## pfkA3 – ATP-dependent 6-phosphofructokinase 3, Bacteroides thetaiotaomicron [Q8A2E9]

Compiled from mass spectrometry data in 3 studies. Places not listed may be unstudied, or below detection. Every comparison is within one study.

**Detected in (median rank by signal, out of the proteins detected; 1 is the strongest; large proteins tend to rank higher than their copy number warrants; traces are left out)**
- cultured cells (Bacteroides thetaiotaomicron with Agathobacter rectalis): no. 640 of 2000 (1 study)
- cultured cells: no. 860 of 2000 (3 studies, 680 to 1400)

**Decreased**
- whole cells of Bacteroides thetaiotaomicron VPI-5482 | BT1221 (G6PDH) deletion vs wild type | 1.6-fold (n=6)